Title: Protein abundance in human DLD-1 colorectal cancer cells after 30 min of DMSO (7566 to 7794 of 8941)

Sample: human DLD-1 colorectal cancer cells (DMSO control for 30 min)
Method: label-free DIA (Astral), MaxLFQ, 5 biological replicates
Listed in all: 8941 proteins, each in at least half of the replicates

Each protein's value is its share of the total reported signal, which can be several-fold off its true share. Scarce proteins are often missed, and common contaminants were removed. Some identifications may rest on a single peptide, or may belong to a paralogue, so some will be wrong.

Gene	Protein id	Protein	Abundance (ppm)	Found in
ETV3	P41162	ETS translocation variant 3	1.9	4/5
GPRIN1	Q7Z2K8	G protein-regulated inducer of neurite outgrowth 1	1.9	5/5
RUFY3	Q7L099	Protein RUFY3	1.9	5/5
REX1BD	Q96EN9	Required for excision 1-B domain-containing protein	1.9	5/5
TBCK	Q8TEA7	TBC domain-containing protein kinase-like protein	1.9	5/5
VPS54	Q9P1Q0	Vacuolar protein sorting-associated protein 54	1.9	5/5
KXD1	Q9BQD3	KxDL motif-containing protein 1	1.9	5/5
FAM117B	Q6P1L5	Protein FAM117B	1.9	5/5
ZFP1	Q6P2D0	Zinc finger protein 1 homolog	1.9	5/5
ZNF324	O75467	Zinc finger protein 324A	1.9	5/5
SLC25A36	Q96CQ1	Solute carrier family 25 member 36	1.9	5/5
PGGHG	Q32M88	Protein-glucosylgalactosylhydroxylysine glucosidase	1.9	5/5
ASB1	Q9Y576	Ankyrin repeat and SOCS box protein 1	1.9	5/5
SEMA3B	Q13214	Semaphorin-3B	1.9	5/5
PPP2R3A	Q06190	Serine/threonine-protein phosphatase 2A regulatory subunit B'' subunit alpha	1.9	5/5
PPT2	Q9UMR5	Lysosomal thioesterase PPT2	1.9	5/5
FER	P16591	Tyrosine-protein kinase Fer	1.9	5/5
ARL5A	Q9Y689	ADP-ribosylation factor-like protein 5A	1.9	4/5
GINM1	Q9NU53	Glycoprotein integral membrane protein 1	1.9	5/5
CEP68	Q76N32	Centrosomal protein of 68 kDa	1.9	5/5
POT1	Q9NUX5	Protection of telomeres protein 1	1.9	5/5
HERC6	Q8IVU3	Probable E3 ubiquitin-protein ligase HERC6	1.9	5/5
RBBP8	Q99708	DNA endonuclease RBBP8	1.9	5/5
JDP2	Q8WYK2	Jun dimerization protein 2	1.9	5/5
DTWD1	Q8N5C7	tRNA-uridine aminocarboxypropyltransferase 1	1.9	5/5
DHRS4	Q9BTZ2	Dehydrogenase/reductase SDR family member 4	1.9	3/5
SLC29A3	Q9BZD2	Equilibrative nucleoside transporter 3	1.9	5/5
MFSD3	Q96ES6	Major facilitator superfamily domain-containing protein 3	1.9	5/5
PCTP	Q9UKL6	Phosphatidylcholine transfer protein	1.9	5/5
CENPN	Q96H22	Centromere protein N	1.9	5/5
SEZ6L2	Q6UXD5	Seizure 6-like protein 2	1.9	5/5
RPUSD1	Q9UJJ7	RNA pseudouridylate synthase domain-containing protein 1	1.9	5/5
SAP30L	Q9HAJ7	Histone deacetylase complex subunit SAP30L	1.9	5/5
MPND	Q8N594	MPN domain-containing protein	1.9	5/5
TRPC4AP	Q8TEL6	Short transient receptor potential channel 4-associated protein	1.9	5/5
ICE2	Q659A1	Little elongation complex subunit 2	1.9	5/5
PHKA1	P46020	Phosphorylase b kinase regulatory subunit alpha, skeletal muscle isoform	1.9	5/5
ATG14	Q6ZNE5	Beclin 1-associated autophagy-related key regulator	1.9	5/5
ZDHHC6	Q9H6R6	Palmitoyltransferase ZDHHC6	1.9	5/5
FBXO33	Q7Z6M2	F-box only protein 33	1.9	4/5
RRN3	Q9NYV6	RNA polymerase I-specific transcription initiation factor RRN3	1.8	5/5
B4GALT7	Q9UBV7	Beta-1,4-galactosyltransferase 7	1.8	5/5
PRDM2	Q13029	PR domain zinc finger protein 2	1.8	5/5
RTTN	Q86VV8	Rotatin	1.8	5/5
SLC12A8	A0AV02	Solute carrier family 12 member 8	1.8	5/5
MANEAL	Q5VSG8	Glycoprotein endo-alpha-1,2-mannosidase-like protein	1.8	5/5
PCSK9	Q8NBP7	Proprotein convertase subtilisin/kexin type 9	1.8	5/5
NCOA1	Q15788	Nuclear receptor coactivator 1	1.8	5/5
ARHGAP19	Q14CB8	Rho GTPase-activating protein 19	1.8	5/5
FANCG	O15287	Fanconi anemia group G protein	1.8	5/5
UQCC5	Q8WVI0	Ubiquinol-cytochrome c reductase complex assembly factor 5	1.8	5/5
ZNF286A	Q9HBT8	Zinc finger protein 286A	1.8	5/5
TBC1D12	O60347	TBC1 domain family member 12	1.8	5/5
TRIM13	O60858	E3 ubiquitin-protein ligase TRIM13	1.8	5/5
SLC37A4	O43826	Glucose-6-phosphate exchanger SLC37A4	1.8	5/5
GGT1	P19440	Glutathione hydrolase 1 proenzyme	1.8	5/5
OTUD5	Q96G74	OTU domain-containing protein 5	1.8	5/5
KDELR3	O43731	ER lumen protein-retaining receptor 3	1.8	5/5
PEX12	O00623	Peroxisome assembly protein 12	1.8	5/5
PIGL	Q9Y2B2	N-acetylglucosaminyl-phosphatidylinositol de-N-acetylase	1.8	5/5
SBF2	Q86WG5	Myotubularin-related protein 13	1.8	5/5
SNAP47	Q5SQN1	Synaptosomal-associated protein 47	1.8	5/5
DCDC2	Q9UHG0	Doublecortin domain-containing protein 2	1.8	5/5
DONSON	Q9NYP3	Protein downstream neighbor of Son	1.8	5/5
F10	P00742	Coagulation factor X	1.8	5/5
TRAF3	Q13114	TNF receptor-associated factor 3	1.8	5/5
ATPSCKMT	Q6P4H8	ATP synthase subunit C lysine N-methyltransferase	1.8	3/5
MTFR2	Q6P444	Mitochondrial fission regulator 2	1.8	5/5
ALDH1A3	P47895	Retinaldehyde dehydrogenase 3	1.8	5/5
TMEM231	Q9H6L2	Transmembrane protein 231	1.8	5/5
APBA3	O96018	Amyloid-beta A4 precursor protein-binding family A member 3	1.8	5/5
DCP1B	Q8IZD4	mRNA-decapping enzyme 1B	1.8	5/5
UNC13B	O14795	Protein unc-13 homolog B	1.8	5/5
FBXL8	Q96CD0	F-box/LRR-repeat protein 8	1.8	5/5
AP5M1	Q9H0R1	AP-5 complex subunit mu-1	1.8	5/5
TCHP	Q9BT92	Trichoplein keratin filament-binding protein	1.8	5/5
TPCN1	Q9ULQ1	Two pore channel protein 1	1.8	5/5
GARRE1	O15063	Granule associated Rac and RHOG effector protein 1	1.8	5/5
EPC1	Q9H2F5	Enhancer of polycomb homolog 1	1.8	5/5
SGK3	Q96BR1	Serine/threonine-protein kinase Sgk3	1.8	5/5
TRAF7	Q6Q0C0	E3 ubiquitin-protein ligase TRAF7	1.8	5/5
KMT2D	O14686	Histone-lysine N-methyltransferase 2D	1.8	5/5
PHLPP1	O60346	PH domain leucine-rich repeat-containing protein phosphatase 1	1.8	5/5
JAG1	P78504	Protein jagged-1	1.8	5/5
FSTL1	Q12841	Follistatin-related protein 1	1.8	4/5
GPAM	Q9HCL2	Glycerol-3-phosphate acyltransferase 1, mitochondrial	1.8	5/5
JTB	O76095	Protein JTB	1.8	5/5
AKAP5	P24588	A-kinase anchor protein 5	1.8	5/5
PIGW	Q7Z7B1	Glucosaminyl-phosphatidylinositol-acyltransferase PIGW	1.8	5/5
AFAP1	Q8N556	Actin filament-associated protein 1	1.8	5/5
AP4S1	Q9Y587	AP-4 complex subunit sigma-1	1.8	5/5
ALG14	Q96F25	UDP-N-acetylglucosamine transferase subunit ALG14	1.8	5/5
ZNF771	Q7L3S4	Zinc finger protein 771	1.8	5/5
ADCK1	Q86TW2	AarF domain-containing protein kinase 1	1.8	5/5
ADARB1	P78563	Double-stranded RNA-specific editase 1	1.8	5/5
FBLIM1	Q8WUP2	Filamin-binding LIM protein 1	1.8	5/5
PNMA1	Q8ND90	Paraneoplastic antigen Ma1	1.8	5/5
ADCY9	O60503	Adenylate cyclase type 9	1.7	5/5
NDEL1	Q9GZM8	Nuclear distribution protein nudE-like 1	1.7	5/5
DPH3	Q96FX2	Diphthamide biosynthesis protein 3	1.7	5/5
PRKCE	Q02156	Protein kinase C epsilon type	1.7	5/5
CPN1	P15169	Carboxypeptidase N catalytic chain	1.7	5/5
DPP8	Q6V1X1	Dipeptidyl peptidase 8	1.7	5/5
SLC2A8	Q9NY64	Solute carrier family 2, facilitated glucose transporter member 8	1.7	4/5
CCDC85B	Q15834	Coiled-coil domain-containing protein 85B	1.7	5/5
R3HDM2	Q9Y2K5	R3H domain-containing protein 2	1.7	5/5
ANK2	Q01484	Ankyrin-2	1.7	3/5
MCF2L	O15068	Guanine nucleotide exchange factor DBS	1.7	5/5
UST	Q9Y2C2	Uronyl 2-sulfotransferase	1.7	5/5
ITPRIPL2	Q3MIP1	Inositol 1,4,5-trisphosphate receptor-interacting protein-like 2	1.7	5/5
AOC3	Q16853	Amine oxidase [copper-containing] 3	1.7	4/5
MREG	Q8N565	Melanoregulin	1.7	5/5
CARD8	Q9Y2G2	Caspase recruitment domain-containing protein 8	1.7	5/5
STARD3	Q14849	StAR-related lipid transfer protein 3	1.7	4/5
TMCO6	Q96DC7	Transmembrane and coiled-coil domain-containing protein 6	1.7	5/5
OTUD1	Q5VV17	OTU domain-containing protein 1	1.7	5/5
FOXO3	O43524	Forkhead box protein O3	1.7	5/5
CCDC102A	Q96A19	Coiled-coil domain-containing protein 102A	1.7	5/5
C9orf72	Q96LT7	Guanine nucleotide exchange factor C9orf72	1.7	5/5
TEC	P42680	Tyrosine-protein kinase Tec	1.7	5/5
DCAF12	Q5T6F0	DDB1- and CUL4-associated factor 12	1.7	5/5
CCDC126	Q96EE4	Coiled-coil domain-containing protein 126	1.7	5/5
RAD51B	O15315	DNA repair protein RAD51 homolog 2	1.7	5/5
USP54	Q70EL1	Ubiquitin carboxyl-terminal hydrolase 54	1.7	5/5
TMC5	Q6UXY8	Transmembrane channel-like protein 5	1.7	5/5
KIAA0040	Q15053	Uncharacterized protein KIAA0040	1.7	3/5
ELAC1	Q9H777	Zinc phosphodiesterase ELAC protein 1	1.7	5/5
CDC42EP3	Q9UKI2	Cdc42 effector protein 3	1.7	5/5
MRTFA	Q969V6	Myocardin-related transcription factor A	1.7	5/5
BTD	P43251	Biotinidase	1.7	5/5
RNF130	Q86XS8	E3 ubiquitin-protein ligase RNF130	1.7	4/5
ROGDI	Q9GZN7	Protein rogdi homolog	1.7	5/5
BTBD2	Q9BX70	BTB/POZ domain-containing protein 2	1.7	5/5
ZSCAN21	Q9Y5A6	Zinc finger and SCAN domain-containing protein 21	1.7	5/5
CEP57	Q86XR8	Centrosomal protein of 57 kDa	1.7	5/5
IFRD1	O00458	Interferon-related developmental regulator 1	1.7	5/5
HELB	Q8NG08	DNA helicase B	1.7	5/5
CPEB2	Q7Z5Q1	Cytoplasmic polyadenylation element-binding protein 2	1.7	5/5
FEM1A	Q9BSK4	Protein fem-1 homolog A	1.7	5/5
ST6GALNAC4	Q9H4F1	Alpha-N-acetyl-neuraminyl-2,3-beta-galactosyl-1,3-N-acetyl-galactosaminide alpha-2,6-sialyltransferase	1.7	5/5
KIFC3	Q9BVG8	Kinesin-like protein KIFC3	1.7	5/5
SLC2A4	P14672	Solute carrier family 2, facilitated glucose transporter member 4	1.7	4/5
PLPP3	O14495	Phospholipid phosphatase 3	1.7	5/5
SIRT7	Q9NRC8	NAD-dependent protein deacetylase sirtuin-7	1.7	5/5
BSCL2	Q96G97	Seipin	1.7	5/5
JARID2	Q92833	Protein Jumonji	1.7	3/5
UBL3	O95164	Ubiquitin-like protein 3	1.7	5/5
SLC6A6	P31641	Sodium- and chloride-dependent taurine transporter	1.7	5/5
CRY1	Q16526	Cryptochrome-1	1.7	5/5
SETD6	Q8TBK2	N-lysine methyltransferase SETD6	1.7	5/5
SMG6	Q86US8	Telomerase-binding protein EST1A	1.7	5/5
ING4	Q9UNL4	Inhibitor of growth protein 4	1.7	5/5
EAF2	Q96CJ1	ELL-associated factor 2	1.7	5/5
TINF2	Q9BSI4	TERF1-interacting nuclear factor 2	1.7	5/5
DGKQ	P52824	Diacylglycerol kinase theta	1.7	5/5
BAZ2B	Q9UIF8	Bromodomain adjacent to zinc finger domain protein 2B	1.7	5/5
POMT1	Q9Y6A1	Protein O-mannosyl-transferase 1	1.7	5/5
SDCCAG8	Q86SQ7	Serologically defined colon cancer antigen 8	1.7	5/5
ZNF696	Q9H7X3	Zinc finger protein 696	1.6	5/5
EDEM2	Q9BV94	ER degradation-enhancing alpha-mannosidase-like protein 2	1.6	5/5
NAA40	Q86UY6	N-alpha-acetyltransferase 40	1.6	5/5
ZBTB33	Q86T24	Transcriptional regulator Kaiso	1.6	5/5
MYSM1	Q5VVJ2	Deubiquitinase MYSM1	1.6	5/5
LDB1	Q86U70	LIM domain-binding protein 1	1.6	5/5
ALPP	P05187	Alkaline phosphatase, placental type	1.6	5/5
ZBTB14	O43829	Zinc finger and BTB domain-containing protein 14	1.6	5/5
SNRK	Q9NRH2	SNF-related serine/threonine-protein kinase	1.6	5/5
ZNF594	Q96JF6	Zinc finger protein 594	1.6	4/5
PDE8A	O60658	High affinity cAMP-specific and IBMX-insensitive 3',5'-cyclic phosphodiesterase 8A	1.6	5/5
SLC16A10	Q8TF71	Monocarboxylate transporter 10	1.6	5/5
CNNM2	Q9H8M5	Metal transporter CNNM2	1.6	5/5
PRR11	Q96HE9	Proline-rich protein 11	1.6	5/5
RIN3	Q8TB24	Ras and Rab interactor 3	1.6	5/5
ZCCHC10	Q8TBK6	Zinc finger CCHC domain-containing protein 10	1.6	5/5
PRIMPOL	Q96LW4	DNA-directed primase/polymerase protein	1.6	5/5
CRYM-AS1	A6NIL9	Putative uncharacterized protein CRYM-AS1	1.6	3/5
PHLPP2	Q6ZVD8	PH domain leucine-rich repeat-containing protein phosphatase 2	1.6	5/5
THAP1	Q9NVV9	THAP domain-containing protein 1	1.6	5/5
CCNYL1	Q8N7R7	Cyclin-Y-like protein 1	1.6	5/5
GAREM1	Q9H706	GRB2-associated and regulator of MAPK protein 1	1.6	5/5
ANGEL2	Q5VTE6	Protein angel homolog 2	1.6	5/5
HEG1	Q9ULI3	Protein HEG homolog 1	1.6	5/5
C2CD2	Q9Y426	C2 domain-containing protein 2	1.6	5/5
RGS19	P49795	Regulator of G-protein signaling 19	1.6	5/5
FCGR1A/FCGR1BP	P12314	High affinity immunoglobulin gamma Fc receptor I	1.6	5/5
FBXW9	Q5XUX1	F-box/WD repeat-containing protein 9	1.6	5/5
POLK	Q9UBT6	DNA polymerase kappa	1.6	5/5
STXBP4	Q6ZWJ1	Syntaxin-binding protein 4	1.6	5/5
HERPUD2	Q9BSE4	Homocysteine-responsive endoplasmic reticulum-resident ubiquitin-like domain member 2 protein	1.6	5/5
ASXL2	Q76L83	Putative Polycomb group protein ASXL2	1.6	5/5
LRP12	Q9Y561	Low-density lipoprotein receptor-related protein 12	1.6	5/5
SMTN	P53814	Smoothelin	1.6	5/5
ATL1	Q8WXF7	Atlastin-1	1.6	5/5
ASAP3	Q8TDY4	Arf-GAP with SH3 domain, ANK repeat and PH domain-containing protein 3	1.6	5/5
OTUB2	Q96DC9	Ubiquitin thioesterase OTUB2	1.6	3/5
TMCC1	O94876	Transmembrane and coiled-coil domains protein 1	1.6	5/5
DDX60L	Q5H9U9	Probable ATP-dependent RNA helicase DDX60-like	1.6	3/5
TEPSIN	Q96N21	AP-4 complex accessory subunit Tepsin	1.6	5/5
MOSPD1	Q9UJG1	Motile sperm domain-containing protein 1	1.6	4/5
TMEM104	Q8NE00	Transmembrane protein 104	1.6	3/5
CES2	O00748	Cocaine esterase	1.6	5/5
CENPO	Q9BU64	Centromere protein O	1.6	5/5
IL17RA	Q96F46	Interleukin-17 receptor A	1.6	5/5
HMBOX1	Q6NT76	Homeobox-containing protein 1	1.6	5/5
ZNF317	Q96PQ6	Zinc finger protein 317	1.6	5/5
PPDPF	Q9H3Y8	Pancreatic progenitor cell differentiation and proliferation factor	1.6	5/5
DDX60	Q8IY21	Probable ATP-dependent RNA helicase DDX60	1.6	4/5
TATDN2	Q93075	3'-5' RNA nuclease TATDN2	1.6	5/5
CDC25B	P30305	M-phase inducer phosphatase 2	1.6	5/5
CIBAR1	A1XBS5	CBY1-interacting BAR domain-containing protein 1	1.6	3/5
BRWD1	Q9NSI6	Bromodomain and WD repeat-containing protein 1	1.6	5/5
POLM	Q9NP87	DNA-directed DNA/RNA polymerase mu	1.6	5/5
PRKCH	P24723	Protein kinase C eta type	1.5	4/5
RAB40C	Q96S21	Ras-related protein Rab-40C	1.5	5/5
SENP2	Q9HC62	Sentrin-specific protease 2	1.5	5/5
ZNF385A	Q96PM9	Zinc finger protein 385A	1.5	5/5
FBRSL1	Q9HCM7	Fibrosin-1-like protein	1.5	5/5
HYCC1	Q9BYI3	Hyccin	1.5	4/5
SNAPC3	Q92966	snRNA-activating protein complex subunit 3	1.5	5/5
MAP3K6	O95382	Mitogen-activated protein kinase kinase kinase 6	1.5	5/5
CLK4	Q9HAZ1	Dual specificity protein kinase CLK4	1.5	5/5
CEP152	O94986	Centrosomal protein of 152 kDa	1.5	5/5
C6orf136	Q5SQH8	Uncharacterized protein C6orf136	1.5	5/5
INPP5E	Q9NRR6	Phosphatidylinositol polyphosphate 5-phosphatase type IV	1.5	4/5
TPST2	O60704	Protein-tyrosine sulfotransferase 2	1.5	5/5
CHST3	Q7LGC8	Carbohydrate sulfotransferase 3	1.5	5/5
DRAM2	Q6UX65	DNA damage-regulated autophagy modulator protein 2	1.5	5/5
BCORL1	Q5H9F3	BCL-6 corepressor-like protein 1	1.5	5/5
DPY19L4	Q7Z388	Probable C-mannosyltransferase DPY19L4	1.5	5/5